Pseudomonas aeruginosa mexH, Probable Resistance-Nodulation-Cell Division (RND) efflux membrane fusion protein

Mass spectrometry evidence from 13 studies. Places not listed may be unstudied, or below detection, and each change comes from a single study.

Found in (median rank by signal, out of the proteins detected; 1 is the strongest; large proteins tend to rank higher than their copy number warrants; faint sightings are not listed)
* cultured cells	#1000 of 3100 (10 studies, middle half 850 to 1400)
* cultured cells (Pseudomonas aeruginosa with Pseudomonas phage phiKZ)	#1300 of 3000 (2 studies, 1200 to 1500)
* cultured cells (Pseudomonas aeruginosa with Pseudomonas phage WCHPA-P1)	#2000 of 3400 (1 study)

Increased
* Pseudomonas aeruginosa clinical isolate LESB58 grown in cation-adjusted Mueller-Hinton broth | hydrogen peroxide (2 h) vs untreated 2 h control | 2.7× (n=4)
* Pseudomonas aeruginosa clinical isolate LESB58 grown in cation-adjusted Mueller-Hinton broth | carbenicillin (4 h) vs untreated 4 h control | 5.8× (n=4)
* Pseudomonas aeruginosa clinical isolate LESB58 grown in cation-adjusted Mueller-Hinton broth | piperacillin (4 h) vs untreated 4 h control | 2.1× (n=4)

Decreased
* Pseudomonas aeruginosa PA14 cultures | SsoPox W263I lactonase vs inactive SsoPox 5A8 | 9.4× (n=4)
* Pseudomonas aeruginosa PA14 cultures | GcL lactonase vs inactive SsoPox 5A8 | 7.3× (n=4)
* Pseudomonas aeruginosa PA14 cultures | SsoPox W263I plus GcL lactonases vs inactive SsoPox 5A8 | 8.5× (n=4)
* Pseudomonas aeruginosa cultured in LB medium to early stationary phase | oxaborole-resistant mutant 5 vs wild type | quantified only in Wild type (n=4)
* Pseudomonas aeruginosa cultured in LB medium to early stationary phase | oxaborole-resistant mutant 7 vs wild type | quantified only in Wild type (n=4)
* Pseudomonas aeruginosa cultured in LB medium to early stationary phase | oxaborole-resistant mutant 10 vs wild type | quantified only in Wild type (n=4)
* Pseudomonas aeruginosa cultured in LB medium to early stationary phase | oxaborole-resistant mutant 11 vs wild type | quantified only in Wild type (n=4)
* Pseudomonas aeruginosa UCBPP-PA14 cells in MOPS minimal medium | 24 h carbon starvation (after nitrogen starvation) vs 48 h nitrogen starvation | 2.4× (n=4)
* Pseudomonas aeruginosa UCBPP-PA14 cells in MOPS minimal medium | nutrient-replete growth vs 48 h nitrogen starvation | 3.7× (n=4)